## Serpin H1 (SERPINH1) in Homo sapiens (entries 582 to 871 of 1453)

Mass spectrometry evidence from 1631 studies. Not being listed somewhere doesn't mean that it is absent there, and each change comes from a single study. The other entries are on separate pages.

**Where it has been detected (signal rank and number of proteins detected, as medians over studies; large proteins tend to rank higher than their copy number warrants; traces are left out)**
A431 cells	rank 750 of 6200 (4 studies, 310 to 1100)
ES-2 cells	rank 660 of 4800 (1 study)
MKL-1 cells (Homo sapiens with Merkel cell polyomavirus)	rank 600 of 3900 (1 study)
ReN-derived astrocytes	rank 470 of 2300 (1 study)
iPSC-derived macrophages	rank 660 of 4500 (4 studies, 190 to 1600)
intestinal organoid monolayers (Homo sapiens with microbial community)	rank 780 of 6300 (1 study)
NCI-H929 cells	rank 910 of 8500 (1 study)
skin	rank 490 of 2400 (14 studies, middle half 300 to 620)
143B cells	rank 670 of 4500 (1 study)
differentiated SH-SY5Y cells	rank 360 of 1300 (1 study)
U251 cells	rank 740 of 5400 (3 studies, 650 to 2300)
inner foreskin	rank 240 of 580 (1 study)
OCI-AML3 cells	rank 670 of 4300 (3 studies, 560 to 1000)
kidney stone	rank 200 of 400 (1 study)
nasal mucosa	rank 510 of 2400 (2 studies, 420 to 590)
C-33 A cells	rank 380 of 1400 (1 study)
carotid atherosclerotic plaque	rank 570 of 3000 (2 studies, 220 to 930)
occipital artery	rank 680 of 4200 (1 study)
Huh1 cells	rank 800 of 5900 (2 studies, 790 to 820)
trophoblast stem cells	rank 760 of 5200 (2 studies, 410 to 1100)
mammary xenograft tumor (Homo sapiens with Mus musculus)	rank 950 of 8100 (1 study)
femoral artery	rank 640 of 3600 (1 study)
Mast97 cells	rank 1000 of 8700 (1 study)
hematopoietic stem cells	rank 630 of 3500 (1 study)
THP-1 macrophages (Homo sapiens with Vaccinia virus)	rank 910 of 7200 (1 study)
intrahepatic cholangiocarcinoma cell lines	rank 550 of 2700 (1 study)
PANC-1 cells	rank 510 of 2200 (9 studies, middle half 380 to 550)
K029A cells	rank 860 of 6300 (1 study)
liver spheroids	rank 650 of 3600 (2 studies, 370 to 940)
diffuse intrinsic pontine glioma cells	rank 560 of 2600 (1 study)
intestinal epithelial cell monolayers	rank 810 of 5500 (1 study)
gastric tumor stroma	rank 430 of 1500 (1 study)
kidney	rank 610 of 3100 (8 studies, middle half 420 to 840)
bladder cancer cell lines	rank 770 of 4900 (1 study)
3D intestinal model	rank 360 of 1100 (1 study)
LP-1 cells	rank 1000 of 8100 (1 study)
ileum	rank 670 of 3500 (1 study)
HMy2.C1R cells	rank 990 of 7700 (1 study)
oral squamous cell carcinoma tissue	rank 480 of 1700 (1 study)
pelvis	rank 870 of 5400 (1 study)
peripheral blood leukocytes	rank 750 of 4100 (1 study)
SK-N-BE(2)-C cells	rank 810 of 4700 (1 study)
lymph node perfusate	rank 460 of 1500 (1 study)
rectal cancer	rank 760 of 4000 (1 study)
LUHMES cells	rank 830 of 4700 (2 studies, 790 to 880)
kidney tubulointerstitium	rank 1000 of 6800 (1 study)
SW480 and SW620 cells	rank 740 of 3700 (1 study)
KMS-34 cells	rank 830 of 4700 (1 study)
SEM cells	rank 1100 of 8100 (1 study)
pancreatic neuroendocrine neoplasm	rank 1000 of 7000 (1 study)
prostate cancer cells	rank 1100 of 8400 (2 studies, 89 to 2200)
HCT-15 cells	rank 940 of 5900 (2 studies, 230 to 1700)
right ventricle myocardium	rank 630 of 2600 (1 study)
pheochromocytoma cells	rank 740 of 3600 (1 study)
SK-N-BE(2) cells	rank 1000 of 6600 (2 studies, 570 to 1400)
JeKo-1 cells	rank 930 of 5500 (1 study)
MUTZ-3 cells	rank 820 of 4200 (1 study)
THP-1 cells (Homo sapiens with Mycobacterium marinum)	rank 700 of 3100 (1 study)
T2 cells	rank 870 of 4700 (1 study)
HEL92.1.7 cells	rank 970 of 5800 (1 study)
kidney cortex	rank 870 of 4600 (2 studies, 700 to 1000)
thyroid	rank 560 of 1900 (3 studies, 280 to 1100)
GP2d cells	rank 1000 of 6200 (1 study)
sural nerve	rank 390 of 920 (1 study)
cartilage	rank 330 of 620 (1 study)
liver microtissues	rank 480 of 1300 (1 study)
double-positive cells	rank 1000 of 5800 (1 study)
honeycomb cyst airway	rank 780 of 3500 (1 study)
iPSC-derived microglia	rank 920 of 4800 (4 studies, 240 to 1500)
left ventricle myocardium	rank 700 of 2700 (2 studies, 690 to 720)
esophagus	rank 910 of 4600 (4 studies, 130 to 1200)
KG-1 cells	rank 1000 of 6000 (1 study)
ascending colon	rank 640 of 2300 (1 study)
NCI-H660 cells	rank 1300 of 9500 (1 study)
nucleus pulposus	rank 390 of 830 (1 study)
Patu-T cells	rank 710 of 2800 (1 study)
MM6 cells	rank 1000 of 5900 (1 study)
3D intestinal model (Homo sapiens with Entamoeba histolytica)	rank 480 of 1200 (1 study)
right atrial appendage	rank 860 of 3900 (1 study)
SKM-1 cells	rank 1100 of 6000 (1 study)
seminal vesicle	rank 590 of 1800 (1 study)
nasal epithelium ALI culture (Homo sapiens with Severe acute respiratory syndrome coronavirus 2)	rank 910 of 4300 (1 study)
colorectal adenoma	rank 1000 of 5200 (2 studies, 860 to 1100)
TEX cells	rank 1200 of 6800 (1 study)
endometrial organoids	rank 460 of 1100 (1 study)
adrenal medulla	rank 700 of 2400 (1 study)
bone marrow leukemic blasts	rank 670 of 2200 (1 study)
MV4-11 cells	rank 1100 of 6300 (6 studies, 620 to 1500)
red blood cells	rank 340 of 550 (1 study)
Caki-2 cells	rank 440 of 910 (1 study)
AML cells	rank 1100 of 6000 (3 studies, 1100 to 1800)
prostate	rank 750 of 2500 (4 studies, 470 to 3000)
pancreatic ductal adenocarcinoma xenograft (Homo sapiens with Mus musculus)	rank 790 of 2800 (1 study)
SUIT-2.028 cells	rank 630 of 1700 (1 study)
BE(2)-C cells	rank 1100 of 5400 (2 studies, 790 to 1400)
alveoli	rank 570 of 1400 (1 study)
CHP-212 cells	rank 660 of 1900 (1 study)
embryo	rank 520 of 1200 (1 study)
RS4;11 cells	rank 1200 of 5800 (1 study)
monocyte-derived macrophages	rank 1000 of 4300 (9 studies, middle half 790 to 1400)
heart	rank 920 of 3500 (4 studies, 240 to 1200)
blood platelets	rank 790 of 2600 (4 studies, 590 to 1100)
bronchoalveolar lavage fluid	rank 1100 of 4600 (1 study)
HEL cells	rank 1200 of 5500 (1 study)
MCF7-TR cells	rank 560 of 1300 (1 study)
heart left ventricle	rank 860 of 3100 (5 studies, 710 to 1600)
distal colon	rank 620 of 1600 (1 study)
pancreatic islets	rank 1100 of 4700 (3 studies, 1100 to 1700)
RT-112 cells	rank 800 of 2600 (2 studies, 530 to 1100)
NALM-6 cells	rank 1400 of 8100 (1 study)
cerebellar cortex	rank 450 of 790 (1 study)
platelets	rank 890 of 3100 (7 studies, 300 to 1100)
nasal epithelium ALI culture	rank 1000 of 4300 (1 study)
maternal-fetal contact region	rank 560 of 1200 (1 study)
blood serum	rank 480 of 900 (2 studies, 280 to 690)
22Rv1 cells	rank 1200 of 5100 (9 studies, middle half 840 to 1600)
SK-MEL-239 cells	rank 1100 of 4700 (1 study)
gastric tumor tissue	rank 630 of 1500 (1 study)
duodenum	rank 600 of 1300 (2 studies, 370 to 830)
telencephalic organoids	rank 1300 of 5900 (1 study)
low-grade serous ovarian cancer cells	rank 990 of 3400 (1 study)
T-ALL cells	rank 780 of 2100 (1 study)
pancreas	rank 1000 of 3600 (6 studies, 780 to 2700)
skull	rank 1100 of 4200 (2 studies, 900 to 1300)
left ventricle	rank 1200 of 5000 (5 studies, 320 to 2100)
GAMG cells	rank 1400 of 6600 (1 study)
lymphoblastoid cells	rank 1000 of 3600 (2 studies, 920 to 1200)
proximal colon	rank 680 of 1600 (1 study)
epiretinal membrane	rank 590 of 1200 (1 study)
OPM-2 cells	rank 1600 of 8100 (1 study)
appendix	rank 780 of 2000 (1 study)
neurons	rank 1300 of 5800 (1 study)
NCM460 cells	rank 650 of 1300 (1 study)
hippocampal graft (Homo sapiens with Mus musculus)	rank 1600 of 7600 (1 study)
blastocyst	rank 1400 of 5800 (1 study)
liver	rank 1200 of 4700 (20 studies, middle half 970 to 1500)
interventricular septum	rank 1300 of 5400 (1 study)
primary hepatocytes	rank 1300 of 5400 (2 studies, 1200 to 1500)
Mono-Mac-6 cells	rank 1400 of 6000 (1 study)
OCI-AML2 cells	rank 1300 of 5200 (2 studies, 1200 to 1500)
transplanted colon organoids	rank 1300 of 4700 (1 study)
UT-7 cells	rank 1400 of 5900 (1 study)
LOUCY cells	rank 1100 of 3600 (1 study)
imBMEP-A cells	rank 1100 of 3500 (1 study)
acute myeloid leukemia cells	rank 1200 of 4300 (1 study)
intervertebral disc	rank 700 of 1400 (1 study)
jejunal enteroids	rank 1600 of 6700 (1 study)
tonsil	rank 1100 of 3600 (2 studies, 1100 to 1200)
RPMI-8226 cells	rank 1300 of 4900 (3 studies, 750 to 3700)
VCaP cells	rank 1500 of 6300 (2 studies, 1200 to 1900)
vertebra	rank 1500 of 5700 (1 study)
lung airway cells	rank 750 of 1500 (1 study)
PeTa cells	rank 1200 of 3700 (1 study)
RERF-LC-KJ cells	rank 1100 of 3300 (1 study)
mobilized peripheral blood CD34+ cells	rank 1800 of 8300 (1 study)
epidermis	rank 910 of 2100 (4 studies, 370 to 1100)
SIG-M5 cells	rank 1600 of 5800 (1 study)
IMR-32 cells	rank 1200 of 3200 (1 study)
PC-3 and PC-3M cells	rank 1100 of 2600 (1 study)
gastric tumor tissue immune cells	rank 840 of 1600 (1 study)
olfactory mucosa	rank 1200 of 3300 (1 study)
HSB-2 cells	rank 1200 of 3300 (1 study)
MOLM-13 cells	rank 1500 of 4800 (4 studies, 980 to 2400)
colon goblet cells	rank 1800 of 6800 (1 study)
follicular fluid	rank 670 of 980 (1 study)
dermal interstitial fluid	rank 770 of 1300 (1 study)
RMG-1 cells	rank 1100 of 2500 (1 study)
CD34+ hematopoietic stem/progenitor cells	rank 1900 of 7000 (1 study)
left atrial appendage	rank 1000 of 2200 (1 study)
uterine fluid	rank 1100 of 2400 (1 study)
mural thrombus	rank 940 of 1700 (1 study)
jejunal mucosa	rank 1800 of 6400 (1 study)
tubulointerstitium	rank 820 of 1300 (1 study)
peripheral blood leukemia cells	rank 1700 of 5600 (3 studies, 1300 to 2000)
myocardium	rank 1200 of 2800 (1 study)
peripheral blood AML blasts	rank 1700 of 5500 (1 study)
ALL-SIL cells	rank 1300 of 3300 (1 study)
brain	rank 1700 of 5100 (3 studies, 1400 to 2600)
colon organoids	rank 1400 of 3300 (3 studies, 1200 to 2000)
lymphoma cell lines	rank 2300 of 9100 (1 study)
air-liquid interface bronchial epithelial cultures (Homo sapiens with Rhinovirus C)	rank 1000 of 1900 (1 study)
exocrine pancreas	rank 1800 of 5800 (2 studies, 880 to 2800)
anterior lens capsule	rank 1800 of 5500 (1 study)
stratum corneum	rank 1400 of 3500 (1 study)
CD4+CCR6+ T cells	rank 1700 of 5000 (1 study)
HL-60 cells	rank 1800 of 5400 (3 studies, 1400 to 2100)
type 1 skeletal muscle fibers	rank 1100 of 1900 (1 study)
SaOS-2 cells	rank 2100 of 7000 (1 study)
trigeminal ganglion	rank 1200 of 2300 (1 study)
type 2 skeletal muscle fibers	rank 1100 of 1900 (1 study)
WaGa cells (Homo sapiens with Merkel cell polyomavirus)	rank 1600 of 4200 (1 study)
terminal ileum	rank 990 of 1500 (1 study)
meninges	rank 1300 of 2800 (2 studies, 1200 to 1500)
KG-1a cells	rank 2000 of 6000 (1 study)
left atrium	rank 1900 of 5300 (1 study)
skeletal muscle	rank 1400 of 3000 (7 studies, 820 to 2400)
peripheral blood mononuclear cells	rank 2000 of 6100 (4 studies, 1500 to 3300)
CD34+ bone marrow cells	rank 1700 of 4100 (1 study)
hepatocytes	rank 1600 of 3500 (7 studies, 1200 to 2100)
HD-MB03 cells	rank 1700 of 4300 (2 studies, 1700 to 1800)
small airway	rank 1400 of 2600 (1 study)
thrombus	rank 1300 of 2300 (1 study)
tear fluid	rank 1500 of 3200 (2 studies, 1400 to 1700)
esophageal epithelium	rank 1400 of 2500 (1 study)
HepaRG cells	rank 1300 of 2200 (2 studies, 990 to 1600)
AML blasts	rank 2100 of 5800 (2 studies, 2100 to 2200)
SK-BR-3 cells	rank 2100 of 5600 (3 studies, 1100 to 2600)
tumor interstitial fluid	rank 1300 of 2200 (1 study)
intestine	rank 1300 of 2200 (1 study)
CA1 region of hippocampus	rank 2100 of 5300 (1 study)
U937 cells	rank 2500 of 7300 (1 study)
C1R cells	rank 1400 of 2200 (1 study)
MAST109 cells	rank 2700 of 8700 (1 study)
soleus muscle	rank 1800 of 3600 (1 study)
blood	rank 1800 of 3400 (1 study)
SD-1 cells	rank 2300 of 5700 (1 study)
AMO-1 cells	rank 1900 of 3900 (2 studies, 1100 to 2700)
circulating osteoprogenitor cells	rank 1700 of 2900 (1 study)
T cells	rank 2000 of 4100 (2 studies, 1900 to 2100)
bone marrow plasma cells	rank 2400 of 5900 (1 study)
hepatocyte spheroids	rank 1800 of 3200 (3 studies, 940 to 1800)
blood neutrophils	rank 2000 of 3800 (2 studies, 1800 to 2100)
Jurkat cells	rank 2600 of 6500 (14 studies, middle half 1500 to 3300)
macrophages	rank 1900 of 3600 (2 studies, 1700 to 2100)
leukemic stem/progenitor cells	rank 2800 of 7800 (1 study)
SUP-T1 cells	rank 1800 of 3100 (1 study)
retina	rank 2100 of 4100 (2 studies, 790 to 3300)
EOL-1 cells	rank 2500 of 5900 (1 study)
monocyte-derived mature dendritic cells	rank 2100 of 3900 (1 study)
chronic lymphocytic leukemia cells	rank 1900 of 3000 (1 study)
B cells	rank 2400 of 4900 (2 studies, 950 to 3800)
jejunal enterocytes	rank 2700 of 6200 (1 study)
KCNR cells	rank 3300 of 8700 (1 study)
LNCaP cells	rank 2300 of 4400 (2 studies, 920 to 3700)
kidney tubules	rank 2500 of 5000 (1 study)
thymus	rank 2000 of 3100 (1 study)
substantia nigra	rank 2600 of 5000 (2 studies, 1600 to 3600)
parietal cortex	rank 2200 of 3700 (1 study)
right atrium	rank 2700 of 5200 (2 studies, 2000 to 3400)
2-cell embryo	rank 2900 of 6100 (1 study)
MOLT-4 cells	rank 3000 of 6100 (1 study)
germinal vesicle oocytes	rank 3000 of 6000 (1 study)
hippocampus	rank 2800 of 5000 (2 studies, 2600 to 2900)
cerebral cortex	rank 3100 of 6200 (2 studies, 2100 to 4000)
monocyte-derived mature dendritic cells (Homo sapiens with Human alphaherpesvirus 1)	rank 2500 of 3900 (1 study)
cerebellum	rank 2500 of 3900 (1 study)
brainstem	rank 2600 of 4000 (1 study)
monocyte-derived mature dendritic cells (Homo sapiens with Human alphaherpesvirus 2)	rank 2500 of 3900 (1 study)
mature monocyte-derived dendritic cells (Homo sapiens with human herpesvirus 1)	rank 2500 of 3800 (1 study)
CD8+ CAR-T cells	rank 3400 of 6400 (1 study)
white matter	rank 3600 of 6900 (1 study)
sperm	rank 3100 of 5000 (5 studies, 1500 to 3300)
perirhinal cortex	rank 3200 of 4900 (1 study)
CD4+ CAR-T cells	rank 3300 of 5100 (1 study)
CD4+ T cells	rank 4000 of 7700 (2 studies, 2800 to 5300)
memory T cells	rank 3600 of 5500 (1 study)
prefrontal cortex	rank 4600 of 8500 (1 study)

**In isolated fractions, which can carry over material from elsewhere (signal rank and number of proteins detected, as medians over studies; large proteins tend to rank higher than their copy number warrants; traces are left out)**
fibroblasts, mitochondria	rank 4 of 2300 (1 study)
iPSC-derived cardiac fibroblast matrix, decellularized extracellular matrix	rank 12 of 5700 (1 study)
glioblastoma cells, mitochondria-associated membranes	rank 28 of 7500 (1 study)
fibroblasts, organelles	rank 30 of 6700 (1 study)
engineered vascular tissue, soluble extract	rank 34 of 8100 (1 study)
fibroblasts, organelles (Homo sapiens with Murine respirovirus)	rank 35 of 6700 (1 study)
IMR-90 cells, soluble fraction	rank 41 of 7100 (1 study)
foreskin fibroblasts, cytoplasm	rank 40 of 5900 (1 study)
vascular smooth muscle cells, extracellular matrix	rank 12 of 480 (1 study)
IMR-90 cells, insoluble fraction	rank 50 of 7300 (1 study)
engineered vascular tissue, ECM-enriched extract (guanidine)	rank 52 of 7800 (1 study)
fibroblasts, nucleus	rank 52 of 6600 (1 study)
adipocytes, mitochondria	rank 29 of 2000 (1 study)
cancer-associated fibroblasts, culture medium	rank 32 of 2300 (2 studies, 29 to 34)
fibroblasts, nucleus (Homo sapiens with Murine respirovirus)	rank 56 of 6600 (1 study)
SK-N-AS cells, plasma membrane	rank 47 of 4400 (1 study)
trophectoderm stem cells, cell surface	rank 23 of 1000 (1 study)
SH-SY5Y cells, extracellular neuromelanin-like granules	rank 34 of 1900 (1 study)
pancreatic stellate cells, cell surface	rank 33 of 1800 (1 study)
HEK293T cells, SEC61b-positive ER membrane vesicles	rank 33 of 1700 (1 study)
kidney organoids, cellular fraction	rank 54 of 4100 (1 study)
IMR-90 cells, lysosomes	rank 32 of 1300 (1 study)
kidney organoids, extracellular matrix	rank 57 of 3500 (1 study)
metastatic melanoma tissue, extracellular vesicles	rank 76 of 6000 (1 study)
umbilical vein endothelial cells, mitochondria (Homo sapiens with Acinetobacter baumannii)	rank 52 of 2600 (1 study)
BJ fibroblasts, protein aggregates	rank 41 of 1500 (1 study)
NBL-S cells, plasma membrane	rank 75 of 4800 (1 study)
pancreatic stellate cells, culture medium	rank 50 of 2100 (1 study)
NCCIT cells, membranes	rank 68 of 3400 (1 study)
U2OS cells, mitochondrial membranes	rank 73 of 3600 (1 study)
fibroblasts, mitochondria-enriched membranes	rank 68 of 3100 (1 study)
induced pluripotent stem cells, mitochondria-enriched membranes	rank 71 of 3300 (1 study)
K562 cells, mitochondria soluble fraction	rank 58 of 2200 (1 study)